Mus musculus Trim3 (Tripartite motif-containing protein 3)

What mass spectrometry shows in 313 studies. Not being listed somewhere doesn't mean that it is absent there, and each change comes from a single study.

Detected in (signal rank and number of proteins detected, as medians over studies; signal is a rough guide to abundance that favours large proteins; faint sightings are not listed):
• frontal cortex [#560 of 5400 (2 studies, 23 to 1100)]
• midbrain [#710 of 5100 (1 study)]
• mixed forebrain culture [#680 of 3300 (1 study)]
• cortical neurons (Mus musculus with West Nile virus) [#880 of 4800 (1 study)]
• forebrain excitatory neurons [#870 of 4700 (1 study)]
• cultured hippocampal neurons [#850 of 4400 (1 study)]
• hippocampal neurons [#1100 of 7300 (2 studies)]
• thalamus [#1300 of 8800 (1 study)]
• cortical neurons [#1100 of 5200 (8 studies, middle half 930 to 1500)]
• prefrontal cortex [#1200 of 5600 (4 studies, 910 to 1500)]
• primary neurons [#1500 of 9200 (1 study)]
• striatum [#1200 of 5100 (9 studies, middle half 1200 to 1300)]
• corpus callosum [#1200 of 5100 (2 studies, 1200 to 1300)]
• cerebral cortex [#1200 of 4500 (15 studies, middle half 880 to 1400)]
• hypothalamus [#1400 of 6200 (6 studies, 1200 to 1600)]
• Purkinje cells [#910 of 2600 (1 study)]
• alveolar type 2 cells [#1100 of 3700 (1 study)]
• podocytes [#1400 of 5500 (2 studies, 1200 to 1700)]
• kidney glomerulus [#1800 of 8800 (1 study)]
• hippocampus [#1300 of 4300 (40 studies, middle half 990 to 1700)]
• brainstem [#1400 of 5000 (2 studies, 800 to 2000)]
• inhibitory forebrain neurons [#1300 of 3800 (1 study)]
• brain [#1400 of 4400 (43 studies, middle half 1200 to 1700)]
• hippocampal slice culture [#920 of 1800 (1 study)]
• glomeruli [#2200 of 9700 (1 study)]
• cerebellum [#1300 of 3600 (11 studies, middle half 930 to 1400)]
• ventral tegmental area [#1300 of 3200 (1 study)]
• C2C12 cells [#1900 of 6100 (2 studies, 1400 to 2400)]
• nucleus accumbens [#1800 of 5400 (1 study)]
• fibroblasts [#2200 of 7900 (1 study)]
• large intestine [#2200 of 7300 (1 study)]
• nucleus pulposus [#1700 of 4300 (1 study)]
• olfactory bulb [#1600 of 3600 (3 studies, 1200 to 1700)]
• medial prefrontal cortex [#1300 of 2400 (1 study)]
• spinal cord [#1500 of 3300 (5 studies, 1100 to 2200)]
• cortex [#1700 of 4200 (3 studies, 1200 to 4400)]
• hippocampal CA pyramidal cell layer [#1600 of 3800 (1 study)]
• dentate gyrus [#1700 of 3800 (2 studies, 1500 to 1800)]
• lung fibroblasts [#2300 of 7100 (1 study)]
• cortico-hippocampal neurons [#1700 of 3800 (1 study)]
• forebrain [#2400 of 7600 (1 study)]
• MH22a cells [#2200 of 6300 (1 study)]
• gonadal adipose tissue [#2300 of 6400 (1 study)]
• mesangial cells [#1700 of 3500 (1 study)]
• glomerular endothelial cells [#1900 of 4000 (1 study)]
• neural retina [#2400 of 6200 (2 studies, 2300 to 2400)]
• embryo head [#2600 of 7400 (1 study)]
• retina [#2100 of 4500 (10 studies, middle half 1200 to 2100)]
• glomerulus [#2500 of 6300 (3 studies, 1600 to 3500)]
• liver endothelial cells [#2000 of 4100 (1 study)]
• mini-oocytes [#2400 of 6000 (1 study)]
• lung [#2500 of 6300 (15 studies, middle half 1600 to 2900)]
• astrocytes [#2600 of 6800 (2 studies, 2300 to 3000)]
• MIN6 cells [#2900 of 8300 (1 study)]
• small intestine [#2300 of 5200 (1 study)]
• cortical astrocytes [#2600 of 6500 (1 study)]
• aorta [#2300 of 4800 (1 study)]
• thoracic aorta [#3000 of 7900 (1 study)]
• sciatic nerve [#2500 of 5500 (6 studies, 1600 to 3200)]
• heart left ventricle [#2600 of 5100 (1 study)]
• NCU10K cells [#2100 of 3600 (1 study)]
• dentate gyrus granule cell layer [#2200 of 3700 (1 study)]
• peripheral nerve [#2000 of 2900 (1 study)]
• dorsal root ganglion [#3300 of 7900 (3 studies, 2100 to 3400)]
• muscle stem cells [#2900 of 5900 (2 studies, 2300 to 3400)]
• circle of Willis [#2400 of 4000 (1 study)]
• GT1-7 cells [#2300 of 3700 (1 study)]
• lung tumor [#2900 of 5500 (1 study)]
• NIH-3T3 cells [#3200 of 6800 (3 studies, 1700 to 3800)]
• subcutaneous white adipose tissue [#3000 of 6100 (3 studies, 2100 to 4900)]
• reprogrammed hepatocytes [#2400 of 3800 (1 study)]
• pericytes [#2800 of 5000 (1 study)]
• tenocytes [#3100 of 6200 (1 study)]
• microglia [#3100 of 6300 (7 studies, 2700 to 4400)]
• embryonic fibroblasts [#3300 of 6700 (15 studies, middle half 2800 to 3900)]
• subcutaneous adipose tissue [#3800 of 8700 (1 study)]
• brain endothelial cells [#3100 of 5800 (2 studies, 2800 to 3500)]
• visceral adipose tissue [#3900 of 8700 (1 study)]
• liver sinusoidal endothelial cells [#3400 of 6500 (1 study)]
• Neuro-2a cells [#3600 of 7200 (2 studies, 3500 to 3700)]
• cortical cultures [#2700 of 4200 (1 study)]
• skin fibroblasts [#3200 of 5400 (1 study)]
• NSC-34 cells [#3500 of 6300 (1 study)]
• brown adipose tissue [#3400 of 6000 (3 studies, 2900 to 3800)]
• pancreatic islets [#3700 of 7200 (4 studies, 2700 to 4200)]
• heart [#3100 of 4800 (7 studies, 1800 to 4800)]
• embryonic cerebral cortex [#3600 of 6200 (2 studies, 3500 to 3600)]
• epididymal white adipose tissue [#3700 of 6700 (2 studies, 3000 to 4500)]
• spinal cord macrophages [#4200 of 8400 (1 study)]
• kidney [#3700 of 6300 (10 studies, middle half 3000 to 4900)]
• bone marrow-derived macrophages [#4100 of 7800 (3 studies, 4100 to 4600)]
• iKras PDAC cells [#3300 of 5100 (1 study)]
• hepatoma cells [#4400 of 8600 (1 study)]
• cultured microglia [#4000 of 7000 (1 study)]
• left ventricle [#3400 of 4900 (3 studies, 3100 to 3400)]
• mIMCD3 cells [#3500 of 5400 (1 study)]
• bEnd.3 cells [#3600 of 5300 (2 studies, 3500 to 3700)]
• liver [#4300 of 7600 (8 studies, middle half 3700 to 4500)]
• stomach [#4400 of 7700 (3 studies, 1800 to 4800)]
• gonadal white adipocytes [#4500 of 7600 (1 study)]
• embryonic stem cells [#4100 of 6400 (1 study)]
• E0771 cells [#4000 of 6000 (1 study)]
• CD8+ T cells [#4600 of 7700 (1 study)]
• spleen [#4500 of 7400 (4 studies, 1700 to 5800)]
• B16-F10 cells [#4700 of 7400 (1 study)]
• adipose tissue [#4500 of 6500 (1 study)]
• colon [#5400 of 8700 (2 studies, 4800 to 5900)]
• ML-1 cells [#4800 of 7000 (1 study)]
• hippocampal graft (Homo sapiens with Mus musculus) [#5300 of 7600 (1 study)]
• ovary [#5400 of 7900 (1 study)]

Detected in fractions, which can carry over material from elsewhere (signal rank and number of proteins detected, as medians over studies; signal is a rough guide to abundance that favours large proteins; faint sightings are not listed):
• retina photoreceptor segments, photoreceptor segments [#52 of 3000 (1 study)]
• retina outer nuclear layer, outer nuclear layer [#320 of 3200 (1 study)]
• cortical neuron neurites, neurites [#770 of 4500 (1 study)]
• brain, pericentric heterochromatin [#620 of 2800 (1 study)]
• hippocampus, FACS-sorted mossy fiber synaptosomes [#700 of 2400 (1 study)]
• cerebral cortex, cytosol [#1400 of 8200 (1 study)]
• cerebral cortex, synaptoneurosomes [#1400 of 8600 (1 study)]
• hippocampus, cytosol [#1400 of 7800 (1 study)]
• brain, membranes [#1000 of 3900 (3 studies, 1000 to 1100)]
• cortical neuron soma, soma [#1400 of 5800 (1 study)]
• hippocampus, synaptosomes [#1300 of 5000 (3 studies, 1100 to 2000)]
• cerebral cortex, synaptosomes [#1500 of 6400 (2 studies, 1400 to 1700)]
• brain and spinal cord, myelin [#1300 of 4400 (1 study)]
• lung, nuclear extract [#1900 of 7400 (1 study)]
• striatum, synaptosomes [#2100 of 7800 (1 study)]
• C2C12 cells, cytoplasm [#2000 of 6900 (1 study)]

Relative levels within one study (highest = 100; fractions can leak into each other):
• brain 100, kidney 26, liver 13
• microglia 100, cultured microglia 42, BV-2 cells 5
• brain 100, kidney 38, liver 34
• brain 100, lung 42, spleen 32, small intestine 31, down to gonadal adipose tissue 18
• dorsal spinal cord 100, sciatic nerve 60, dorsal root ganglion 52, paw skin 24

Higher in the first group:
• Compound 27 Elovl1 inhibitor (7 days) vs vehicle — membrane fraction of bone marrow cells from INR leukemic mice co-cultured with bone marrow endothelial cells — 1.6x (n=3)
• Fa2h knockout vs wild type, at 13 months of age — myelin purified from brains of mice — 1.4x (n=3)
• insulin glargine vs vehicle, in Atm knockout — cerebellum of adult mice — 1.6x (n=3)
• DSS colitis day 80 vs healthy — decellularized extracellular matrix of colon from mice — 1.6x (n=5)
• treated vs untreated — distal colon of mice — quantified only in distal colon treated (n=8)
• 50 nM rapamycin (40 h) vs DMSO in Ctu1 knockout cells — mouse EPP2 pancreatic cancer cells with doxycycline-induced Cas9 — 1.6x (n=5)
• 50 nM rapamycin (40 h) vs DMSO in Elp3 knockout cells — mouse EPP2 pancreatic cancer cells with doxycycline-induced Cas9 — 1.5x (n=5)
• 30% caloric restriction vs ad libitum feeding, both with vehicle — kidney of adult male C57Bl6 mice — quantified only in restriction + vehicle (n=5)
• 450 mOsm/l medium vs 350 mOsm/l control, both at 37 °C — quiescent primary lung fibroblasts from mice, grown to confluence in culture — 1.4x (n=2)
• 4F mini-oocytes (day 21) vs in vivo fully grown oocytes — oocyte-like cells (mini-oocytes) induced in culture from mouse embryonic stem cells vs fully grown oocytes collected from ovaries of mice — 2.1x (n=3)
• 8F mini-oocytes (day 21) vs in vivo fully grown oocytes — oocyte-like cells (mini-oocytes) induced in culture from mouse embryonic stem cells vs fully grown oocytes collected from ovaries of mice — 1.7x (n=3)
• E15.5 vs E14 — neocortex lysate of CD-1 mice — 2.3x (n=3)
• P0 vs E17 — neocortex lysate of CD-1 mice — 1.8x (n=3)
• HDAC1 knockout vs wild type, under classical Th2 polarisation — in vitro polarised CD4+ T cells from spleen and lymph nodes of mice — 1.3x (n=4)

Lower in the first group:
• TRIM2/TRIM3 double knockout vs wild type — neurons differentiated from mouse embryonic stem cells — 3.6x (n=2)
• low arginine vs normal arginine medium, both with DMSO — mouse MBEC4 brain microvascular endothelial cells — 1.6x (n=3)
• APP NL-G-F knock-in vs wild type, 12 months old — CD11b-positive microglia isolated from cerebrum of mice — 1.6x (n=3)
• postnatal day 15 vs day 10 — oocytes isolated from mouse ovaries — 2.9x (n=6)
• zygotene vs leptotene spermatocytes — sorted male germ cells from mouse testis — 1.9x (n=3)
• glutamatergic neuron-specific Fbxo7 knockout vs wild type — synaptic membrane fraction from striatum of mice — 1.7x (n=3)

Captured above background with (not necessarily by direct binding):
• anti-GR pull-down vs IgG pull-down, in wild-type cells — anti-GR ChIP pull-downs from mouse embryonic fibroblasts — quantified only in wild-type GR (n=3)

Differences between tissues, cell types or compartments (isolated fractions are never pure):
• isolated brain endothelial cells vs full brain tissue — Mus musculus — 5.8x lower (n=4)
• cerebellum vs hippocampus, males — Mus musculus synaptic membranes — 1.6x higher (n=4)
• dorsal spinal cord vs dorsal root ganglia — Mus musculus — 1.9x higher (n=6)
• kidney vs brain — Mus musculus — 3.9x lower (n=2)
• kidney vs brain — Mus musculus — 2.7x lower (n=2)
• kidney vs liver, ZT10 — Mus musculus nuclear extract — 2.1x higher (n=3)
• liver vs brain — Mus musculus — 7.6x lower (n=2)
• liver vs brain — Mus musculus — 3x lower (n=2)
• lung vs liver, ZT7 — Mus musculus nuclear extract — 3.2x higher (n=3)
• lung vs liver, ZT10 — Mus musculus nuclear extract — 5.8x higher (n=3)
• outer nuclear layer vs photoreceptor segments, in control mice — Mus musculus — 9.4x lower (n=6)

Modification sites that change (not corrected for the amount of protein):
• S427 phosphorylation (Q9R1R2): 450 mOsm/l medium vs 350 mOsm/l control, both at 37 °C — quiescent primary lung fibroblasts from mice, grown to confluence in culture — 1.3x higher (n=2)
• S437 phosphorylation (Q9R1R2): TNF vs untreated, both insulin-stimulated — mouse 3T3-L1 adipocytes differentiated in culture — 1.7x higher (n=4)
• S437 phosphorylation (Q9R1R2): JAK2 V617F vs wild-type JAK2, both untreated — mouse Ba/F3 pro-B cells expressing JAK2 — 3.2x lower (n=4)
• S437 phosphorylation (Q9R1R2): Ybx1 shRNA knockdown vs non-targeting shRNA — mouse Ba/F3 pro-B cells expressing JAK2 V617F — 3.6x lower (n=4)
• S455 phosphorylation (Q9R1R2): HBSS starvation (1 h) vs fed DMEM, in ULK1-re-expressing cells — ULK1/ULK2 double knockout mouse embryonic fibroblasts — 2.5x lower (n=5)
• S7 phosphorylation (Q9R1R2): TNF vs untreated, both insulin-stimulated — mouse 3T3-L1 adipocytes differentiated in culture — 1.8x higher (n=4)
• S7 phosphorylation (Q9R1R2): 450 mOsm/l medium vs 350 mOsm/l control, both at 37 °C — quiescent primary lung fibroblasts from mice, grown to confluence in culture — 1.5x higher (n=2)
• S7 phosphorylation (Q9R1R2): Fgfr2 lacking exon 18 overexpression vs GFP — mouse NMuMG mammary epithelial cells stably expressing the indicated construct — 1.7x lower (n=4)
• S7 phosphorylation (Q9R1R2): Fgfr2 lacking exon 18 vs full-length Fgfr2 — mouse NMuMG mammary epithelial cells stably expressing the indicated construct — 1.7x lower (n=4)
• T357 phosphorylation (Q9R1R2): pilocarpine-induced status epilepticus vs mock treatment, both 4 h after, diazepam given to both — hippocampus of adult male C57BL/6N mice — 1.4x higher (n=4)